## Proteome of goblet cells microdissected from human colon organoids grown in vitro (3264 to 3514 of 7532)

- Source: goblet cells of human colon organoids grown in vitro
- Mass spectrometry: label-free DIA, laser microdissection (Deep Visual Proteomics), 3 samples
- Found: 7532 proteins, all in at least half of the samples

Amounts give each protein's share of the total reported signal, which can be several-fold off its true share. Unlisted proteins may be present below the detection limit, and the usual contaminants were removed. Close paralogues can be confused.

gene	accession	protein name	abundance (ppm)
RABEP2	Q9H5N1	Rab GTPase-binding effector protein 2	34
TNS4	Q8IZW8	Tensin-4	34
TRIP12	Q14669	E3 ubiquitin-protein ligase TRIP12	34
DNAJC17	Q9NVM6	DnaJ homolog subfamily C member 17	34
RNF220	Q5VTB9	E3 ubiquitin-protein ligase RNF220	34
OAS3	Q9Y6K5	2'-5'-oligoadenylate synthase 3	34
CXorf38	Q8TB03	Uncharacterized protein CXorf38	34
NBN	O60934	Nibrin	34
CLCC1	Q96S66	Chloride channel CLIC-like protein 1	34
GYS1	P13807	Glycogen [starch] synthase, muscle	34
MLF2	Q15773	Myeloid leukemia factor 2	34
DUSP3	P51452	Dual specificity protein phosphatase 3	34
PPP1R13L	Q8WUF5	RelA-associated inhibitor	34
UTP18	Q9Y5J1	U3 small nucleolar RNA-associated protein 18 homolog	34
CTBS	Q01459	Di-N-acetylchitobiase	34
UBP1	Q9NZI7	Upstream-binding protein 1	34
SERINC5	Q86VE9	Serine incorporator 5	34
RBM26	Q5T8P6	RNA-binding protein 26	34
COMMD3	Q9UBI1	COMM domain-containing protein 3	34
KBTBD11	O94819	Kelch repeat and BTB domain-containing protein 11	34
ATG9A	Q7Z3C6	Autophagy-related protein 9A	34
MED13L	Q71F56	Mediator of RNA polymerase II transcription subunit 13-like	34
GALNT6	Q8NCL4	Polypeptide N-acetylgalactosaminyltransferase 6	34
MAD1L1	Q9Y6D9	Mitotic spindle assembly checkpoint protein MAD1	34
LAMA5	O15230	Laminin subunit alpha-5	34
PKP4	Q99569	Plakophilin-4	33
ISCU	Q9H1K1	Iron-sulfur cluster assembly enzyme ISCU	33
MTX1	Q13505	Metaxin-1	33
RBBP9	O75884	Serine hydrolase RBBP9	33
TRAPPC5	Q8IUR0	Trafficking protein particle complex subunit 5	33
ALCAM	Q13740	CD166 antigen	33
ICA1	Q05084	Islet cell autoantigen 1	33
RABGAP1	Q9Y3P9	Rab GTPase-activating protein 1	33
ACOX2	Q99424	Peroxisomal acyl-coenzyme A oxidase 2	33
VPS18	Q9P253	Vacuolar protein sorting-associated protein 18 homolog	33
EHMT2	Q96KQ7	Histone-lysine N-methyltransferase EHMT2	33
SCRN1	Q12765	Secernin-1	33
TRIM21	P19474	E3 ubiquitin-protein ligase TRIM21	33
EFCC1	Q9HA90	EF-hand and coiled-coil domain-containing protein 1	33
NIFK	Q9BYG3	MKI67 FHA domain-interacting nucleolar phosphoprotein	33
NLN	Q9BYT8	Neurolysin, mitochondrial	33
DDC	P20711	Aromatic-L-amino-acid decarboxylase	33
SCAF8	Q9UPN6	SR-related and CTD-associated factor 8	33
ELOVL7	A1L3X0	Very long chain fatty acid elongase 7	33
HAGH	Q16775	Hydroxyacylglutathione hydrolase, mitochondrial	33
GNA13	Q14344	Guanine nucleotide-binding protein subunit alpha-13	33
RNF185	Q96GF1	E3 ubiquitin-protein ligase RNF185	33
MOV10	Q9HCE1	Helicase MOV-10	33
SNTB2	Q13425	Beta-2-syntrophin	33
C11orf68	Q9H3H3	UPF0696 protein C11orf68	33
CWC15	Q9P013	Spliceosome-associated protein CWC15 homolog	33
MTM1	Q13496	Myotubularin	33
CHP1	Q99653	Calcineurin B homologous protein 1	33
VPS53	Q5VIR6	Vacuolar protein sorting-associated protein 53 homolog	33
UBR2	Q8IWV8	E3 ubiquitin-protein ligase UBR2	33
UQCC2	Q9BRT2	Ubiquinol-cytochrome c reductase complex assembly factor 2	33
NCOR2	Q9Y618	Nuclear receptor corepressor 2	33
YAP1	P46937	Transcriptional coactivator YAP1	33
UBE3C	Q15386	Ubiquitin-protein ligase E3C	33
TERF2IP	Q9NYB0	Telomeric repeat-binding factor 2-interacting protein 1	33
LSM12	Q3MHD2	Protein LSM12	33
GEMIN2	O14893	Gem-associated protein 2	33
SEPHS2	Q99611	Selenide, water dikinase 2	33
UBXN6	Q9BZV1	UBX domain-containing protein 6	33
SELENOO	Q9BVL4	Protein adenylyltransferase SelO, mitochondrial	33
ALPK1	Q96QP1	Alpha-protein kinase 1	33
DPP6	P42658	A-type potassium channel modulatory protein DPP6	33
SLC25A20	O43772	Mitochondrial carnitine/acylcarnitine carrier protein	33
NRAS	P01111	GTPase NRas	33
QPCT	Q16769	Glutaminyl-peptide cyclotransferase	33
OSBPL8	Q9BZF1	Oxysterol-binding protein-related protein 8	33
RHOT1	Q8IXI2	Mitochondrial Rho GTPase 1	33
SLC1A4	P43007	Neutral amino acid transporter A	33
PXDN	Q92626	Peroxidasin homolog	33
SAP30BP	Q9UHR5	SAP30-binding protein	33
TAGLN	Q01995	Transgelin	33
MRC1	P22897	Macrophage mannose receptor 1	33
COMMD2	Q86X83	COMM domain-containing protein 2	33
CDC40	O60508	Pre-mRNA-processing factor 17	33
SWAP70	Q9UH65	Switch-associated protein 70	33
SLC25A11	Q02978	Mitochondrial 2-oxoglutarate/malate carrier protein	33
CPSF3	Q9UKF6	Cleavage and polyadenylation specificity factor subunit 3	33
RBM27	Q9P2N5	RNA-binding protein 27	33
CSTF2T	Q9H0L4	Cleavage stimulation factor subunit 2 tau variant	33
FLAD1	Q8NFF5	FAD synthase	33
ITCH	Q96J02	E3 ubiquitin-protein ligase Itchy homolog	32
PARN	O95453	Poly(A)-specific ribonuclease PARN	32
DTD1	Q8TEA8	D-aminoacyl-tRNA deacylase 1	32
DDX52	Q9Y2R4	Probable ATP-dependent RNA helicase DDX52	32
PROM1	O43490	Prominin-1	32
MCTP1	Q6DN14	Multiple C2 and transmembrane domain-containing protein 1	32
RAB27B	O00194	Ras-related protein Rab-27B	32
LAS1L	Q9Y4W2	Ribosomal biogenesis protein LAS1L	32
PDF	Q9HBH1	Peptide deformylase, mitochondrial	32
MMTAG2	Q9BU76	Multiple myeloma tumor-associated protein 2	32
ISG15	P05161	Ubiquitin-like protein ISG15	32
CNOT10	Q9H9A5	CCR4-NOT transcription complex subunit 10	32
METAP2	P50579	Methionine aminopeptidase 2	32
ZC3H13	Q5T200	Zinc finger CCCH domain-containing protein 13	32
PGPEP1	Q9NXJ5	Pyroglutamyl-peptidase 1	32
COPS7A	Q9UBW8	COP9 signalosome complex subunit 7a	32
UBASH3B	Q8TF42	Ubiquitin-associated and SH3 domain-containing protein B	32
GATAD2B	Q8WXI9	Transcriptional repressor p66-beta	32
RDX	P35241	Radixin	32
PI4K2B	Q8TCG2	Phosphatidylinositol 4-kinase type 2-beta	32
PTPRJ	Q12913	Receptor-type tyrosine-protein phosphatase eta	32
ALDH3A1	P30838	Aldehyde dehydrogenase, dimeric NADP-preferring	32
GOSR1	O95249	Golgi SNAP receptor complex member 1	32
PLEKHA5	Q9HAU0	Pleckstrin homology domain-containing family A member 5	32
ABHD16A	O95870	Phosphatidylserine lipase ABHD16A	32
WNK1	Q9H4A3	Serine/threonine-protein kinase WNK1	32
PPIP5K2	O43314	Inositol hexakisphosphate and diphosphoinositol-pentakisphosphate kinase 2	32
SH3BP4	Q9P0V3	SH3 domain-binding protein 4	32
PLEKHS1	Q5SXH7	Pleckstrin homology domain-containing family S member 1	32
MRPS12	O15235	Small ribosomal subunit protein uS12m	32
TMLHE	Q9NVH6	Trimethyllysine dioxygenase, mitochondrial	32
FAH	P16930	Fumarylacetoacetase	32
APOOL	Q6UXV4	MICOS complex subunit MIC27	32
NHERF2	Q15599	Na(+)/H(+) exchange regulatory cofactor NHE-RF2	32
PC	P11498	Pyruvate carboxylase, mitochondrial	32
ERGIC2	Q96RQ1	Endoplasmic reticulum-Golgi intermediate compartment protein 2	32
FKBP5	Q13451	Peptidyl-prolyl cis-trans isomerase FKBP5	32
RBCK1	Q9BYM8	RanBP-type and C3HC4-type zinc finger-containing protein 1	32
TFCP2	Q12800	Alpha-globin transcription factor CP2	32
B3GNT3	Q9Y2A9	N-acetyllactosaminide beta-1,3-N-acetylglucosaminyltransferase 3	32
ADH7	P40394	All-trans-retinol dehydrogenase [NAD(+)] ADH7	32
HECTD3	Q5T447	E3 ubiquitin-protein ligase HECTD3	32
ZNF148	Q9UQR1	Zinc finger protein 148	32
YIPF4	Q9BSR8	Protein YIPF4	32
FMOD	Q06828	Fibromodulin	32
EI24	O14681	Etoposide-induced protein 2.4 homolog	32
NUP188	Q5SRE5	Nucleoporin NUP188	32
RSRC2	Q7L4I2	Arginine/serine-rich coiled-coil protein 2	32
KCMF1	Q9P0J7	E3 ubiquitin-protein ligase KCMF1	32
CLASP1	Q7Z460	CLIP-associating protein 1	32
SDHD	O14521	Succinate dehydrogenase [ubiquinone] cytochrome b small subunit, mitochondrial	32
MYO15B	Q96JP2	Unconventional myosin-XVB	32
CNOT6L	Q96LI5	CCR4-NOT transcription complex subunit 6-like	32
PEX3	P56589	Peroxisomal biogenesis factor 3	32
QTRT1	Q9BXR0	Queuine tRNA-ribosyltransferase catalytic subunit 1	32
NEK7	Q8TDX7	Serine/threonine-protein kinase Nek7	32
VPS16	Q9H269	Vacuolar protein sorting-associated protein 16 homolog	32
SEC62	Q99442	Translocation protein SEC62	32
PUM3	Q15397	Pumilio homolog 3	32
SAA4	P35542	Serum amyloid A-4 protein	32
SLC25A12	O75746	Electrogenic aspartate/glutamate antiporter SLC25A12, mitochondrial	32
PRMT3	O60678	Protein arginine N-methyltransferase 3	32
UPF2	Q9HAU5	Regulator of nonsense transcripts 2	31
EMC4	Q5J8M3	ER membrane protein complex subunit 4	31
TLE3	Q04726	Transducin-like enhancer protein 3	31
ORM1	P02763	Alpha-1-acid glycoprotein 1	31
MPO	P05164	Myeloperoxidase	31
OSGEP	Q9NPF4	tRNA N6-adenosine threonylcarbamoyltransferase	31
GLRX5	Q86SX6	Glutaredoxin-related protein 5, mitochondrial	31
STX8	Q9UNK0	Syntaxin-8	31
NOP14	P78316	Nucleolar protein 14	31
INTS1	Q8N201	Integrator complex subunit 1	31
STAM2	O75886	Signal transducing adapter molecule 2	31
TRNT1	Q96Q11	CCA tRNA nucleotidyltransferase 1, mitochondrial	31
MAP2K4	P45985	Dual specificity mitogen-activated protein kinase kinase 4	31
AAMDC	Q9H7C9	Mth938 domain-containing protein	31
TEP1	Q99973	Telomerase protein component 1	31
SLC44A2	Q8IWA5	Choline transporter-like protein 2	31
MT-CYB	P00156	Cytochrome b	31
YME1L1	Q96TA2	ATP-dependent zinc metalloprotease YME1L1	31
TAOK3	Q9H2K8	Serine/threonine-protein kinase TAO3	31
SCYL2	Q6P3W7	SCY1-like protein 2	31
NUDCD3	Q8IVD9	NudC domain-containing protein 3	31
FCHO2	Q0JRZ9	F-BAR domain only protein 2	31
PPP2R5C	Q13362	Serine/threonine-protein phosphatase 2A 56 kDa regulatory subunit gamma isoform	31
CLN6	Q9NWW5	Ceroid-lipofuscinosis neuronal protein 6	31
TSNAX	Q99598	Translin-associated protein X	31
MYD88	Q99836	Myeloid differentiation primary response protein MyD88	31
DCUN1D5	Q9BTE7	DCN1-like protein 5	31
SYNRG	Q9UMZ2	Synergin gamma	31
WDR55	Q9H6Y2	WD repeat-containing protein 55	31
TAF7	Q15545	Transcription initiation factor TFIID subunit 7	31
ECSIT	Q9BQ95	Evolutionarily conserved signaling intermediate in Toll pathway, mitochondrial	31
IRF3	Q14653	Interferon regulatory factor 3	31
FAM107B	Q9H098	Protein FAM107B	31
MYL1	P05976	Myosin light chain 1/3, skeletal muscle isoform	31
TTC7B	Q86TV6	Tetratricopeptide repeat protein 7B	31
OGFR	Q9NZT2	Opioid growth factor receptor	31
VPS26B	Q4G0F5	Vacuolar protein sorting-associated protein 26B	31
PEX19	P40855	Peroxisomal biogenesis factor 19	31
LPIN1	Q14693	Phosphatidate phosphatase LPIN1	31
OPTN	Q96CV9	Optineurin	31
DDX24	Q9GZR7	ATP-dependent RNA helicase DDX24	31
RPS6KB1	P23443	Ribosomal protein S6 kinase beta-1	31
SELENOF	O60613	Selenoprotein F	31
MRPL53	Q96EL3	Large ribosomal subunit protein mL53	31
CUL2	Q13617	Cullin-2	31
TMEM165	Q9HC07	Putative divalent cation/proton antiporter TMEM165	31
PHYHIPL	Q96FC7	Phytanoyl-CoA hydroxylase-interacting protein-like	31
PTP4A2	Q12974	Protein tyrosine phosphatase type IVA 2	31
MAP2K6	P52564	Dual specificity mitogen-activated protein kinase kinase 6	31
TAP1	Q03518	Antigen peptide transporter 1	30
FNTA	P49354	Protein farnesyltransferase/geranylgeranyltransferase type-1 subunit alpha	30
ZDHHC20	Q5W0Z9	Palmitoyltransferase ZDHHC20	30
MEP1A	Q16819	Meprin A subunit alpha	30
CHAMP1	Q96JM3	Chromosome alignment-maintaining phosphoprotein 1	30
BAG3	O95817	BAG family molecular chaperone regulator 3	30
NBAS	A2RRP1	NBAS subunit of NRZ tethering complex	30
ATXN3	P54252	Ataxin-3	30
BAIAP2	Q9UQB8	BAR/IMD domain-containing adapter protein 2	30
PKP1	Q13835	Plakophilin-1	30
SAT2	Q96F10	Thialysine N-epsilon-acetyltransferase	30
KIFBP	Q96EK5	KIF-binding protein	30
ABCA9	Q8IUA7	ATP-binding cassette sub-family A member 9	30
UTRN	P46939	Utrophin	30
YTHDC1	Q96MU7	YTH domain-containing protein 1	30
HACD2	Q6Y1H2	Very-long-chain (3R)-3-hydroxyacyl-CoA dehydratase 2	30
RAMAC	Q9BTL3	RNA guanine-N7 methyltransferase activating subunit	30
MARS2	Q96GW9	Methionine--tRNA ligase, mitochondrial	30
ATP6AP2	O75787	Renin receptor	30
INTS6	Q9UL03	Integrator complex subunit 6	30
SATB2	Q9UPW6	DNA-binding protein SATB2	30
NADK2	Q4G0N4	NAD kinase 2, mitochondrial	30
DDX20	Q9UHI6	Probable ATP-dependent RNA helicase DDX20	30
UBXN7	O94888	UBX domain-containing protein 7	30
LPCAT4	Q643R3	Lysophospholipid acyltransferase LPCAT4	30
GSTA1	P08263	Glutathione S-transferase A1	30
CDX2	Q99626	Homeobox protein CDX-2	30
UNC119B	A6NIH7	Protein unc-119 homolog B	30
RCOR1	Q9UKL0	REST corepressor 1	30
INTS11	Q5TA45	Integrator complex subunit 11	30
TCF20	Q9UGU0	Transcription factor 20	30
HLTF	Q14527	Helicase-like transcription factor	30
SLC30A9	Q6PML9	Proton-coupled zinc antiporter SLC30A9, mitochondrial	30
CCDC9	Q9Y3X0	Coiled-coil domain-containing protein 9	30
AOC3	Q16853	Amine oxidase [copper-containing] 3	30
PCM1	Q15154	Pericentriolar material 1 protein	30
ARHGAP27	Q6ZUM4	Rho GTPase-activating protein 27	30
TGOLN2	O43493	Trans-Golgi network integral membrane protein 2	30
SLC39A11	Q8N1S5	Zinc transporter ZIP11	30
TRIM56	Q9BRZ2	E3 ubiquitin-protein ligase TRIM56	30
PPAN	Q9NQ55	Suppressor of SWI4 1 homolog	30
STX18	Q9P2W9	Syntaxin-18	30
MRPL57	Q9BQC6	Large ribosomal subunit protein mL63	30
SH3D19	Q5HYK7	SH3 domain-containing protein 19	30
RNF126	Q9BV68	E3 ubiquitin-protein ligase RNF126	30
ABCB9	Q9NP78	ABC-type oligopeptide transporter ABCB9	30
ALG2	Q9H553	Alpha-1,3/1,6-mannosyltransferase ALG2	30
PROX1	Q92786	Prospero homeobox protein 1	30
RNF181	Q9P0P0	E3 ubiquitin-protein ligase RNF181	30
OBSCN	Q5VST9	Obscurin	30
PRKCD	Q05655	Protein kinase C delta type	30
DPCD	Q9BVM2	Protein DPCD	30
RIC8A	Q9NPQ8	Chaperone Ric-8A	30
CDHR5	Q9HBB8	Cadherin-related family member 5	30
GCHFR	P30047	GTP cyclohydrolase 1 feedback regulatory protein	30